Nuclear pore complex protein Nup85 (NCU06649) in Neurospora crassa

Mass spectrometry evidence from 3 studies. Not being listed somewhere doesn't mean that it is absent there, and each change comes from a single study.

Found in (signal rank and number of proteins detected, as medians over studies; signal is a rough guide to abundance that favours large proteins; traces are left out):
• conidia; no. 870 of 3600 (1 study)
• cultured cells; no. 1700 of 3200 (2 studies, 1400 to 2000)
• mycelium; no. 1900 of 3600 (1 study)